# HNRNPA3 – Heterogeneous nuclear ribonucleoprotein A3, Sus scrofa [F2Z5B4]

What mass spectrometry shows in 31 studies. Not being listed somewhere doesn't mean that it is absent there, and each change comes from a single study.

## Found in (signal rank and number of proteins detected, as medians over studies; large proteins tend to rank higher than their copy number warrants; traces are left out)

- peripheral blood mononuclear cells: rank 77 of 2800 (1 study)
- granulosa cells: rank 110 of 3700 (2 studies, 36 to 180)
- lung: rank 130 of 4600 (1 study)
- pancreatic ductal organoids: rank 180 of 8300 (1 study)
- glomerulus: rank 77 of 1400 (1 study)
- airway leukocytes: rank 120 of 2400 (1 study)
- cecum: rank 140 of 3500 (1 study)
- endometrium: rank 200 of 5100 (1 study)
- lung lower lobe: rank 170 of 3200 (1 study)
- lung upper lobe: rank 170 of 2900 (1 study)
- lung: rank 210 of 4200 (2 studies, 120 to 300)
- ileum: rank 190 of 3300 (1 study)
- IPEC-J2 cells: rank 160 of 2000 (1 study)
- stomach pylorus: rank 210 of 3000 (1 study)
- IPEC-J2 cells (Sus scrofa with Salmonella enterica): rank 180 of 2100 (1 study)
- proximal colon: rank 270 of 3500 (1 study)
- jejunum: rank 300 of 3500 (1 study)
- distal colon: rank 300 of 3200 (1 study)
- left atrium: rank 390 of 5200 (1 study)
- jejunum (Sus scrofa domesticus with Porcine epidemic diarrhea virus): rank 190 of 1300 (1 study)
- jejunum: rank 200 of 1300 (1 study)
- pancreas: rank 460 of 6500 (2 studies)
- artery: rank 260 of 2100 (1 study)
- right atrium: rank 430 of 5200 (1 study)
- liver: rank 430 of 3700 (2 studies, 280 to 590)
- left ventricle: rank 540 of 5000 (1 study)
- right ventricle: rank 550 of 5000 (1 study)
- kidney: rank 460 of 3300 (1 study)
- breast: rank 380 of 2200 (1 study)
- heart left ventricle: rank 540 of 2400 (2 studies, 530 to 550)
- cerebral cortex: rank 770 of 4600 (1 study)
- duodenum: rank 680 of 3500 (1 study)
- small intestine submucosa: rank 420 of 1300 (1 study)
- bladder urothelium: rank 260 of 490 (1 study)
- anterior pituitary cells: rank 990 of 6400 (1 study)
- articular cartilage: rank 310 of 520 (1 study)
- vocal fold: rank 680 of 1600 (1 study)
- skeletal muscle: rank 1000 of 3000 (1 study)
- heart: rank 910 of 2400 (1 study)
- caudate nucleus: rank 1500 of 5100 (1 study)

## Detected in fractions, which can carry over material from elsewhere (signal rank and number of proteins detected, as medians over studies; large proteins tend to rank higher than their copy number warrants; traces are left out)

- artery, decellularized extracellular matrix: rank 140 of 2400 (1 study)
- stomach, decellularized extracellular matrix: rank 160 of 660 (1 study)
- small intestine, decellularized extracellular matrix: rank 170 of 730 (1 study)
- liver, microsomes: rank 260 of 1600 (1 study)
- breast, decellularized extracellular matrix: rank 320 of 1300 (1 study)